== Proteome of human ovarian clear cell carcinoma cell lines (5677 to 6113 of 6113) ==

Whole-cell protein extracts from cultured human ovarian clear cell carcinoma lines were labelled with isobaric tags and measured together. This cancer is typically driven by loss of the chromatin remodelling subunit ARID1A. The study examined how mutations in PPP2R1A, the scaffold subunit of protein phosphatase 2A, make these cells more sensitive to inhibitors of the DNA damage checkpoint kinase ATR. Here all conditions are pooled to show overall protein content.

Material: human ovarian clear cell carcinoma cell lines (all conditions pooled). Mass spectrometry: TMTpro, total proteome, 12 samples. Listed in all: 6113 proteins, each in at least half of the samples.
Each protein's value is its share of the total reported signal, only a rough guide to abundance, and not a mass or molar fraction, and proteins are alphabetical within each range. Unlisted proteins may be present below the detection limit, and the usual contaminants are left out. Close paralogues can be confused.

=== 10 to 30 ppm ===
• APOBEC1 complementation factor (A1CF)
• Mitochondrial potassium channel ATP-binding subunit (ABCB8)
• Tyrosine-protein kinase ABL2 (ABL2)
• tRNA-specific adenosine deaminase 2 (ADAT2)
• Adipose-secreted signaling protein (ADISSP)
• Protein argonaute-3 (AGO3)
• Cytosolic carboxypeptidase 1 (AGTPBP1)
• RNA demethylase ALKBH5 (ALKBH5)
• Alsin (ALS2)
• Anaphase-promoting complex subunit 10 (ANAPC10)
• Anaphase-promoting complex subunit 2 (ANAPC2)
• Ankyrin repeat domain-containing protein 27 (ANKRD27)
• Ankyrin repeat domain-containing protein 54 (ANKRD54)
• Rho GTPase-activating protein 19 (ARHGAP19)
• Armadillo repeat-containing protein 10 (ARMC10)
• Arylsulfatase L (ARSL)
• Histone-lysine N-methyltransferase ASH1L (ASH1L)
• Atlastin-1 (ATL1)
• Phospholipid-transporting ATPase IG (ATP11C)
• Potassium-transporting ATPase alpha chain 2 (ATP12A)
• Phospholipid-transporting ATPase IA (ATP8A1)
• Branched-chain alpha-ketoacid dehydrogenase kinase (BCKDK)
• B-cell CLL/lymphoma 7 protein family member A (BCL7A)
• B-cell CLL/lymphoma 7 protein family member C (BCL7C)
• BET1 homolog (BET1)
• Biogenesis of lysosome-related organelles complex 1 subunit 1 (BLOC1S1)
• Bone morphogenetic protein receptor type-1A (BMPR1A)
• BSD domain-containing protein 1 (BSDC1)
• Uncharacterized protein C1orf50 (C1orf50)
• Uncharacterized protein C6orf47 (C6orf47)
• Cyclin-Y (CCNY)
• Centriolar coiled-coil protein of 110 kDa (CCP110)
• Cyclin-dependent kinase 18 (CDK18)
• Centrosomal protein of 128 kDa (CEP128)
• Centrin-3 (CETN3)
• Chondroitin sulfate glucuronyltransferase (CHPF2)
• Cyclin-dependent kinase 2-interacting protein (CINP)
• Claspin (CLSPN)
• Rootletin (CROCC)
• Alpha-crystallin B chain (CRYAB)
• Lambda-crystallin homolog (CRYL1)
• Casein kinase I isoform gamma-1 (CSNK1G1)
• Diacylglycerol kinase epsilon (DGKE)
• Diacylglycerol kinase theta (DGKQ)
• Dehydrogenase/reductase SDR family member 1 (DHRS1)
• Rho GTPase-activating protein 7 (DLC1)
• Homeobox protein DLX-6 (DLX6)
• Protein kintoun (DNAAF2)
• DnaJ homolog subfamily B member 2 (DNAJB2)
• tRNA-dihydrouridine(16/17) synthase [NAD(P)(+)]-like (DUS1L)
• Transcription factor E2F4 (E2F4)
• ELL-associated factor 1 (EAF1)
• EF-hand calcium-binding domain-containing protein 14 (EFCAB14)
• Endoplasmic reticulum-Golgi intermediate compartment protein 2 (ERGIC2)
• ETS translocation variant 3 (ETV3)
• Protein FAM185A (FAM185A)
• Protein FAM234A (FAM234A)
• Protein FAM76A (FAM76A)
• Protein FAM83G (FAM83G)
• Protein FAM98C (FAM98C)
• F-box only protein 4 (FBXO4)
• F-box only protein 7 (FBXO7)
• F-box/WD repeat-containing protein 8 (FBXW8)
• FYVE, RhoGEF and PH domain-containing protein 6 (FGD6)
• FGGY carbohydrate kinase domain-containing protein (FGGY)
• Leucine-rich repeat transmembrane protein FLRT3 (FLRT3)
• Forkhead box protein J2 (FOXJ2)
• GRB2-associated-binding protein 1 (GAB1)
• Galactose-1-phosphate uridylyltransferase (GALT)
• Neutral alpha-glucosidase C (GANC)
• Gem-associated protein 7 (GEMIN7)
• Transcriptional activator GLI3 (GLI3)
• Glioma pathogenesis-related protein 1 (GLIPR1)
• Guanine nucleotide-binding protein G(t) subunit alpha-3 (GNAT3)
• G patch domain-containing protein 2 (GPATCH2)
• Guanylate cyclase soluble subunit alpha-2 (GUCY1A2)
• Probable E3 ubiquitin-protein ligase HECTD4 (HECTD4)
• Heparan-alpha-glucosaminide N-acetyltransferase (HGSNAT)
• Heme oxygenase 1 (HMOX1)
• Antiviral innate immune response effector IFIT1 (IFIT1)
• Interferon-induced protein with tetratricopeptide repeats 3 (IFIT3)
• Intraflagellar transport protein 122 homolog (IFT122)
• Intraflagellar transport protein 140 homolog (IFT140)
• Inositol polyphosphate 1-phosphatase (INPP1)
• Insulin receptor substrate 2 (IRS2)
• Integral membrane protein 2B (ITM2B)
• Inositol 1,4,5-trisphosphate-gated calcium channel ITPR1 (ITPR1)
• Inward rectifier potassium channel 2 (KCNJ2)
• Protein KHNYN (KHNYN)
• Krueppel-like factor 5 (KLF5)
• Kelch domain-containing protein 8B (KLHDC8B)
• LIM domain-binding protein 1 (LDB1)
• LON peptidase N-terminal domain and RING finger protein 2 (LONRF2)
• Leucine-rich repeat protein 1 (LRR1)
• Mitogen-activated protein kinase kinase kinase kinase 3 (MAP4K3)
• Muscleblind-like protein 2 (MBNL2)
• Mapk-regulated corepressor-interacting protein 1 (MCRIP1)
• Mediator of RNA polymerase II transcription subunit 12-like protein (MED12L)
• Mediator of RNA polymerase II transcription subunit 18 (MED18)
• Ubiquitin carboxyl-terminal hydrolase MINDY-2 (MINDY2)
• Microphthalmia-associated transcription factor (MITF)
• Cobalamin trafficking protein CblD (MMADHC)
• Protein MMS22-like (MMS22L)
• Mitochondrial pyruvate carrier 2 (MPC2)
• Small ribosomal subunit protein uS14m (MRPS14)
• E3 ubiquitin-protein ligase MSL2 (MSL2)
• Mitochondrial amidoxime reducing component 2 (MTARC2)
• Structure-specific endonuclease subunit MUS81 (MUS81)
• Multivesicular body subunit 12A (MVB12A)
• Myosin-14 (MYH14)
• Arylamine N-acetyltransferase 1 (NAT1)
• Nck-associated protein 5-like (NCKAP5L)
• Adaptin ear-binding coat-associated protein 1 (NECAP1)
• Serine/threonine-protein kinase Nek6 (NEK6)
• NF-kappa-B inhibitor beta (NFKBIB)
• Putative nucleoside diphosphate kinase (NME2P1)
• Nucleolar protein 3 (NOL3)
• BOS complex subunit NOMO3 (NOMO3)
• Nuclear receptor subfamily 2 group C member 2 (NR2C2)
• Non-structural maintenance of chromosomes element 1 homolog (NSMCE1)
• Putative methyltransferase NSUN5C (NSUN5P2)
• Dehydrodolichyl diphosphate synthase complex subunit NUS1 (NUS1)
• Overexpressed in colon carcinoma 1 protein (OCC1)
• 2-oxoglutarate and iron-dependent oxygenase domain-containing protein 3 (OGFOD3)
• ORM1-like protein 1 (ORMDL1)
• Oxysterol-binding protein-related protein 10 (OSBPL10)
• Oxysterol-binding protein-related protein 1 (OSBPL1A)
• Paralemmin-1 (PALM)
• Pantothenate kinase 1 (PANK1)
• Pantothenate kinase 2, mitochondrial (PANK2)
• Pantothenate kinase 3 (PANK3)
• Pannexin-1 (PANX1)
• Polycomb group RING finger protein 1 (PCGF1)
• [Pyruvate dehydrogenase (acetyl-transferring)] kinase isozyme 3, mitochondrial (PDK3)
• Period circadian protein homolog 1 (PER1)
• Polyhomeotic-like protein 3 (PHC3)
• E3 ubiquitin-protein ligase Praja-2 (PJA2)
• Cytosolic phospholipase A2 (PLA2G4A)
• 1-phosphatidylinositol 4,5-bisphosphate phosphodiesterase gamma-2 (PLCG2)
• Pleckstrin homology domain-containing family A member 3 (PLEKHA3)
• Patatin-like phospholipase domain-containing protein 4 (PNPLA4)
• Nuclear envelope pore membrane protein POM 121C (POM121C)
• Serine/threonine-protein phosphatase 2A 55 kDa regulatory subunit B delta isoform (PPP2R2D)
• Serine/threonine-protein phosphatase 2B catalytic subunit beta isoform (PPP3CB)
• DNA-directed primase/polymerase protein (PRIMPOL)
• Protein kinase C eta type (PRKCH)
• Proline-rich protein 11 (PRR11)
• Proline-rich protein 36 (PRR36)
• PH and SEC7 domain-containing protein 3 (PSD3)
• Gamma-secretase subunit PEN-2 (PSENEN)
• Securin (PTTG1)
• Pseudouridylate synthase PUS7L (PUS7L)
• Coiled-coil domain-containing protein R3HCC1L (R3HCC1L)
• Ran-binding protein 10 (RANBP10)
• Ras-related protein Rap-2a (RAP2A)
• Ras association domain-containing protein 7 (RASSF7)
• Putative ribosome-binding factor A, mitochondrial (RBFA)
• Roquin-2 (RC3H2)
• Reticulocalbin-3 (RCN3)
• RANBP2-like and GRIP domain-containing protein 5/6 (RGPD5)
• 2-5A-dependent ribonuclease (RNASEL)
• E3 ubiquitin-protein ligase RNF138 (RNF138)
• E3 ubiquitin-protein ligase RNF185 (RNF185)
• Inactive tyrosine-protein kinase transmembrane receptor ROR1 (ROR1)
• Ribonuclease P protein subunit p25-like protein (RPP25L)
• Ribosomal protein S6 kinase alpha-4 (RPS6KA4)
• Sterile alpha motif domain-containing protein 1 (SAMD1)
• Myotubularin-related protein 13 (SBF2)
• Sodium channel modifier 1 (SCNM1)
• Stromal cell-derived factor 2 (SDF2)
• Selenocysteine insertion sequence-binding protein 2 (SECISBP2)
• Semaphorin-3C (SEMA3C)
• O-phosphoseryl-tRNA(Sec) selenium transferase (SEPSECS)
• Histone-lysine N-methyltransferase SETD5 (SETD5)
• Histone-lysine N-methyltransferase SETD7 (SETD7)
• Sideroflexin-5 (SFXN5)
• SAGA-associated factor 29 (SGF29)
• SH3 domain-binding glutamic acid-rich-like protein 2 (SH3BGRL2)
• NAD-dependent protein deacylase sirtuin-5, mitochondrial (SIRT5)
• Mitochondrial 2-oxodicarboxylate carrier (SLC25A21)
• Smad nuclear-interacting protein 1 (SNIP1)
• Son of sevenless homolog 2 (SOS2)
• Spindle and centriole-associated protein 1 (SPICE1)
• Serine racemase (SRR)
• Synaptogyrin-3 (SYNGR3)
• Synemin (SYNM)
• Transcriptional adapter 3 (TADA3)
• TBC1 domain family member 2A (TBC1D2)
• TBC1 domain family member 22B (TBC1D22B)
• G/T mismatch-specific thymine DNA glycosylase (TDG)
• Telomerase protein component 1 (TEP1)
• Thiamine-triphosphatase (THTPA)
• Protein kish-A (TMEM167A)
• Transmembrane protein 168 (TMEM168)
• Membralin (TMEM259)
• Mechanosensitive cation channel TMEM63A (TMEM63A)
• Transmembrane protein 87B (TMEM87B)
• Proton-transporting V-type ATPase complex assembly regulator TMEM9 (TMEM9)
• Tumor necrosis factor alpha-induced protein 8 (TNFAIP8)
• Non-receptor tyrosine-protein kinase TNK1 (TNK1)
• EKC/KEOPS complex subunit TPRKB (TPRKB)
• Tripartite motif-containing protein 2 (TRIM2)
• Tripartite motif-containing protein 59 (TRIM59)
• Pseudouridylate synthase TRUB2, mitochondrial (TRUB2)
• Tetratricopeptide repeat protein 5 (TTC5)
• Ubiquitin-conjugating enzyme E2 B (UBE2B)
• Ubiquitin-conjugating enzyme E2 E3 (UBE2E3)
• NEDD8-conjugating enzyme UBE2F (UBE2F)
• UBAP1-MVB12-associated (UMA)-domain containing protein 1 (UMAD1)
• Ubiquinol-cytochrome-c reductase complex assembly factor 3 (UQCC3)
• Ubiquinol-cytochrome c reductase complex assembly factor 4 (UQCC4)
• Protein UXT (UXT)
• WD repeat-containing protein 20 (WDR20)
• WD repeat-containing protein 25 (WDR25)
• WD repeat-containing protein 35 (WDR35)
• WD repeat domain phosphoinositide-interacting protein 3 (WDR45B)
• Protein YIPF6 (YIPF6)
• Zinc finger and BTB domain-containing protein 20 (ZBTB20)
• AN1-type zinc finger protein 5 (ZFAND5)
• Zinc finger FYVE domain-containing protein 21 (ZFYVE21)
• Zinc finger FYVE domain-containing protein 26 (ZFYVE26)
• Zinc finger protein ZIC 2 (ZIC2)
• Zinc finger MIZ domain-containing protein 1 (ZMIZ1)
• Zinc finger protein 114 (ZNF114)
• Zinc finger protein 131 (ZNF131)
• Zinc finger protein 20 (ZNF20)
• Zinc finger protein 320 (ZNF320)
• Zinc finger protein 574 (ZNF574)
• Zinc finger protein 771 (ZNF771)
• Zinc finger SWIM domain-containing protein 8 (ZSWIM8)

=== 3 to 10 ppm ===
• Arf-GAP domain and FG repeat-containing protein 2 (AGFG2)
• Dolichyl pyrophosphate Man9GlcNAc2 alpha-1,3-glucosyltransferase (ALG6)
• Nucleic acid dioxygenase ALKBH1 (ALKBH1)
• AP-3 complex subunit mu-2 (AP3M2)
• DNA dC->dU-editing enzyme APOBEC-3C (APOBEC3C)
• DNA dC->dU-editing enzyme APOBEC-3F (APOBEC3F)
• Rho guanine nucleotide exchange factor 35 (ARHGEF35)
• Rho guanine nucleotide exchange factor 5 (ARHGEF5)
• Arylsulfatase D (ARSD)
• Phospholipid-transporting ATPase IF (ATP11B)
• Sodium/potassium-transporting ATPase subunit alpha-2 (ATP1A2)
• Probable phospholipid-transporting ATPase IIB (ATP9B)
• Ataxin-1-like (ATXN1L)
• BLOC-1-related complex subunit 6 (BORCS6)
• Bromodomain and WD repeat-containing protein 1 (BRWD1)
• Bromodomain and WD repeat-containing protein 3 (BRWD3)
• Calcineurin-binding protein cabin-1 (CABIN1)
• Splicing factor Cactin (CACTIN)
• CDK2-associated and cullin domain-containing protein 1 (CACUL1)
• Chromobox protein homolog 2 (CBX2)
• Cyclin-T2 (CCNT2)
• Cyclin-dependent kinase 19 (CDK19)
• Cyclin-dependent kinase 8 (CDK8)
• Cyclin-dependent kinase inhibitor 2A (CDKN2A)
• CUGBP Elav-like family member 2 (CELF2)
• Centromere protein C (CENPC)
• Ceramide synthase 6 (CERS6)
• Chromodomain-helicase-DNA-binding protein 9 (CHD9)
• E3 ubiquitin-protein ligase CHFR (CHFR)
• Creatine kinase B-type (CKB)
• Metal transporter CNNM3 (CNNM3)
• Collagen alpha-1(I) chain (COL1A1)
• Cytoplasmic polyadenylation element-binding protein 4 (CPEB4)
• cTAGE family member 15 (CTAGE15)
• CBP80/20-dependent translation initiation factor (CTIF)
• CWF19-like protein 2 (CWF19L2)
• Cytohesin-2 (CYTH2)
• DDB1- and CUL4-associated factor 8-like protein 2 (DCAF8L2)
• DNA (cytosine-5)-methyltransferase 3B (DNMT3B)
• Dolichol-phosphate mannosyltransferase subunit 3 (DPM3)
• E2F-associated phosphoprotein (EAPP)
• Histone-lysine N-methyltransferase EZH1 (EZH1)
• FERM, ARHGEF and pleckstrin domain-containing protein 2 (FARP2)
• RNA 2'-O-methyltransferase FBLL1 (FBLL1)
• F-box/LRR-repeat protein 15 (FBXL15)
• F-box/LRR-repeat protein 2 (FBXL2)
• F-box only protein 28 (FBXO28)
• Fibroblast growth factor receptor 3 (FGFR3)
• FHF complex subunit HOOK-interacting protein 1B (FHIP1B)
• Fidgetin-like protein 1 (FIGNL1)
• Forkhead box protein J3 (FOXJ3)
• Tyrosine-protein kinase FRK (FRK)
• GDP-fucose protein O-fucosyltransferase 4 (FUT11)
• GA-binding protein subunit beta-1 (GABPB1)
• Gametogenetin-binding protein 2 (GGNBP2)
• G-protein-signaling modulator 1 (GPSM1)
• G-protein-signaling modulator 2 (GPSM2)
• Protein Aster-A (GRAMD1A)
• G protein-coupled receptor kinase 5 (GRK5)
• Genetic suppressor element 1 (GSE1)
• Glutathione S-transferase Mu 4 (GSTM4)
• Histone H2B type 1-A (H2BC1)
• Transcription factor HES-1 (HES1)
• Protein Hikeshi (HIKESHI)
• HLA class I histocompatibility antigen, alpha chain F (HLA-F)
• HLA class I histocompatibility antigen, alpha chain G (HLA-G)
• Putative HLA class I histocompatibility antigen, alpha chain H (HLA-H)
• 3-keto-steroid reductase/17-beta-hydroxysteroid dehydrogenase 7 (HSD17B7)
• Heat shock-related 70 kDa protein 2 (HSPA2)
• Interferon-induced transmembrane protein 2 (IFITM2)
• Zinc finger protein Pegasus (IKZF5)
• IQ motif and SEC7 domain-containing protein 1 (IQSEC1)
• IQ motif and SEC7 domain-containing protein 2 (IQSEC2)
• Iroquois-class homeodomain protein IRX-3 (IRX3)
• Isochorismatase domain-containing protein 2 (ISOC2)
• Protein Jade-3 (JADE3)
• Kalirin (KALRN)
• E3 ubiquitin-protein ligase KCMF1 (KCMF1)
• Kinesin-like protein KIF2B (KIF2B)
• Kinesin-like protein KIFC3 (KIFC3)
• Kin of IRRE-like protein 1 (KIRREL1)
• Lethal(3)malignant brain tumor-like protein 2 (L3MBTL2)
• Galectin-related protein (LGALSL)
• Ligand-dependent nuclear receptor-interacting factor 1 (LRIF1)
• Low-density lipoprotein receptor-related protein 6 (LRP6)
• Transcription factor MafF (MAFF)
• Mitochondrial assembly of ribosomal large subunit protein 1 (MALSU1)
• Microtubule-associated serine/threonine-protein kinase 2 (MAST2)
• S-adenosylmethionine synthase isoform type-1 (MAT1A)
• MBT domain-containing protein 1 (MBTD1)
• Membrane-bound transcription factor site-1 protease (MBTPS1)
• Ubiquitin carboxyl-terminal hydrolase MINDY-1 (MINDY1)
• Maestro heat-like repeat-containing protein family member 1 (MROH1)
• Large ribosomal subunit protein bL32m (MRPL32)
• Metallothionein-1A (MT1A)
• Metallothionein-1X (MT1X)
• Microtubule cross-linking factor 3 (MTCL3)
• N-alpha-acetyltransferase 20 (NAA20)
• Neurofilament medium polypeptide (NEFM)
• Nocturnin (NOCT)
• BOS complex subunit NOMO2 (NOMO2)
• Probable aminopeptidase NPEPL1 (NPEPL1)
• Nuclear receptor subfamily 2 group C member 1 (NR2C1)
• Nuclear receptor 2C2-associated protein (NR2C2AP)
• Nuclear receptor-interacting protein 1 (NRIP1)
• FMR1-interacting protein NUFIP1 (NUFIP1)
• ORM1-like protein 3 (ORMDL3)
• Polycomb group RING finger protein 2 (PCGF2)
• Lysine-specific demethylase PHF2 (PHF2)
• PHD finger protein 20 (PHF20)
• Phosphatidylinositol 4-kinase type 2-beta (PI4K2B)
• Phosphatidylinositol 4-phosphate 5-kinase type-1 gamma (PIP5K1C)
• Membrane-associated tyrosine- and threonine-specific cdc2-inhibitory kinase (PKMYT1)
• Pleckstrin homology domain-containing family G member 2 (PLEKHG2)
• POU domain, class 3, transcription factor 2 (POU3F2)
• POU domain, class 3, transcription factor 3 (POU3F3)
• Serine/threonine-protein kinase D2 (PRKD2)
• Presenilin-2 (PSEN2)
• Ras-related protein Rab-4B (RAB4B)
• Ras-related protein Rab-6B (RAB6B)
• Rap guanine nucleotide exchange factor 2 (RAPGEF2)
• Rap guanine nucleotide exchange factor 3 (RAPGEF3)
• RanBP-type and C3HC4-type zinc finger-containing protein 1 (RBCK1)
• RNA-binding protein 4B (RBM4B)
• REST corepressor 2 (RCOR2)
• DNA-binding protein REPIN1 (REPIN1)
• DNA-binding protein RFX2 (RFX2)
• E3 ubiquitin-protein ligase RNF220 (RNF220)
• Ribonuclease P protein subunit p40 (RPP40)
• Ribosomal protein S6 kinase beta-2 (RPS6KB2)
• RING1 and YY1-binding protein (RYBP)
• Protein strawberry notch homolog 2 (SBNO2)
• Short coiled-coil protein (SCOC)
• Protein transport protein Sec61 subunit alpha isoform 2 (SEC61A2)
• Selenoprotein N (SELENON)
• Shugoshin 2 (SGO2)
• SH3KBP1-binding protein 1 (SHKBP1)
• Protein Shroom2 (SHROOM2)
• Sialin (SLC17A5)
• E3 ubiquitin-protein ligase SMURF2 (SMURF2)
• Sortilin-related receptor (SORL1)
• Ankyrin repeat domain-containing protein SOWAHC (SOWAHC)
• Protein phosphatase Slingshot homolog 1 (SSH1)
• Serine/threonine-protein kinase 36 (STK36)
• Syntaxin-binding protein 1 (STXBP1)
• Surfeit locus protein 2 (SURF2)
• Histone-lysine N-methyltransferase SUV39H2 (SUV39H2)
• Transcription initiation factor TFIID subunit 1 (TAF1)
• TBC1 domain family member 25 (TBC1D25)
• TBC domain-containing protein kinase-like protein (TBCK)
• F-box-like/WD repeat-containing protein TBL1Y (TBL1Y)
• Testis development-related protein (TDRP)
• Transcriptional enhancer factor TEF-5 (TEAD3)
• Homeobox protein TGIF2 (TGIF2)
• Transducin-like enhancer protein 1 (TLE1)
• Delta(14)-sterol reductase TM7SF2 (TM7SF2)
• Transmembrane protein 131 (TMEM131)
• Transmembrane protein 62 (TMEM62)
• Tropomodulin-2 (TMOD2)
• TRAF2 and NCK-interacting protein kinase (TNIK)
• Transient receptor potential cation channel subfamily M member 4 (TRPM4)
• TSC22 domain family protein 2 (TSC22D2)
• Titin (TTN)
• Tubulin beta-8 chain (TUBB8)
• Ubiquitin domain-containing protein 2 (UBTD2)
• Regulator of nonsense transcripts 3A (UPF3A)
• WD repeat-containing protein 54 (WDR54)
• Serine/threonine-protein kinase WNK3 (WNK3)
• Protein WWC3 (WWC3)
• NEDD4-like E3 ubiquitin-protein ligase WWP2 (WWP2)
• YY1-associated factor 2 (YAF2)
• Zinc finger protein ZFP2 (ZFP2)
• Zinc finger protein 184 (ZNF184)
• Zinc finger protein 195 (ZNF195)
• Zinc finger protein 567 (ZNF567)
• Zinc finger protein 669 (ZNF669)
• Zinc finger protein 699 (ZNF699)
• Zinc finger protein 761 (ZNF761)
• Zinc finger protein 765 (ZNF765)

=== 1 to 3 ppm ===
• AF4/FMR2 family member 1 (AFF1)
• Ataxin-7 (ATXN7)
• Dynein axonemal heavy chain 5 (DNAH5)
• DnaJ homolog subfamily A member 4 (DNAJA4)
• Epsin-3 (EPN3)
• Serine protease FAM111A (FAM111A)
• Protein Aster-B (GRAMD1B)
• Interferon-induced transmembrane protein 3 (IFITM3)
• BTB/POZ domain-containing protein KCTD3 (KCTD3)
• Phosphatidate phosphatase LPIN2 (LPIN2)
• Transcription factor MafG (MAFG)
• MAP kinase-activated protein kinase 5 (MAPKAPK5)
• Chaperone Ric-8B (RIC8B)
• Tubulin alpha chain-like 3 (TUBAL3)
• Gamma-tubulin complex component 5 (TUBGCP5)
• Zinc finger protein 485 (ZNF485)
• Zinc finger protein 646 (ZNF646)
• Zinc finger protein 740 (ZNF740)
• Zinc finger protein 813 (ZNF813)

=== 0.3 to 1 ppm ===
• Catenin alpha-3 (CTNNA3)
• Putative heat shock protein HSP 90-beta-3 (HSP90AB3P)
• E3 ubiquitin-protein ligase Jade-2 (JADE2)
• Unconventional myosin-Ia (MYO1A)
• Probable phosphoglycerate mutase 4 (PGAM4)
• Roquin-1 (RC3H1)
• Septin-14 (SEPTIN14)
• Zinc finger protein 808 (ZNF808)

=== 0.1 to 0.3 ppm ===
• Zinc finger CCCH domain-containing protein 11B (ZC3H11B)